Library-matched metabolites in pooled tissues of ramie (Boehmeria nivea)

Ramie (Boehmeria nivea) is a perennial nettle-family plant grown for its long bast fibres. Several of its tissues were analysed by untargeted liquid chromatography–tandem mass spectrometry, their spectra were combined into a reference library, and compounds were named by matching their fragmentation spectra to reference libraries. Such matching names only a small share of the compounds present, so many major plant metabolites will not appear.

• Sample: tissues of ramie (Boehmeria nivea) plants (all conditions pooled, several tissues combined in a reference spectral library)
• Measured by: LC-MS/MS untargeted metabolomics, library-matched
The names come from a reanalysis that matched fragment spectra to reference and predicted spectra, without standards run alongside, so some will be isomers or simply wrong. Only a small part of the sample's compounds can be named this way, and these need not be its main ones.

• 3'-AMP
• 5'-Methylthioadenosine
• Azelaic acid
• Choline
• Citric acid
• Dehydroascorbic acid
• Feruloyl malate
• Guanosine
• Hypaphorine
• Jasmonic acid
• Loliolide
• Malic acid
• N-Acetylphenylalanine
• N-Acetyltryptophan
• N6-Threonylcarbamoyladenosine
• Nicotinamide riboside
• Pantothenic acid
• Phenylalanine
• Riboflavin
• Tryptophan
• Vicenin 2

The matches span central metabolism (citric and malic acids, amino acids, nucleosides, vitamins such as riboflavin and pantothenic acid) and typical plant specialised products, including the flavone C-glycoside vicenin 2, feruloyl malate from phenylpropanoid metabolism, and the carotenoid-derived lactone loliolide. Jasmonic acid and azelaic acid are both defence-signalling compounds in plants. Hypaphorine, an indole alkaloid better known from legumes and fungi, is a less expected match and may deserve confirmation.